Title: Schizosaccharomyces pombe pmm1 – Phosphomannomutase [Q9UTJ2]

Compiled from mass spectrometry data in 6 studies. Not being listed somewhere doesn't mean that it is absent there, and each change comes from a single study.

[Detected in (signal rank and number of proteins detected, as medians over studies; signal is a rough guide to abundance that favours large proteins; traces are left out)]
* cultured cells [rank 220 of 1800 (4 studies, 120 to 450)]

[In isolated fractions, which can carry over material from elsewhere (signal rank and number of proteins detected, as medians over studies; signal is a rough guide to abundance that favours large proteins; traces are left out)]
* cultured cells, culture medium [rank 140 of 2800 (1 study)]

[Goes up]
* fission yeast p41-nmt1:slp1 cells grown in EMM | thiamine (5 h, slp1 repression) vs 0 h | 1.6× (n=4)
* fission yeast p41-nmt1:slp1 cells grown in EMM | thiamine (6 h, slp1 repression) vs 0 h | 1.8× (n=4)

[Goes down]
* Schizosaccharomyces pombe whole-cell lysates | phosphate-free medium for 12 h vs before starvation | 1.3×
* Schizosaccharomyces pombe whole-cell lysates | phosphate-free medium for 24 h vs before starvation | 1.7×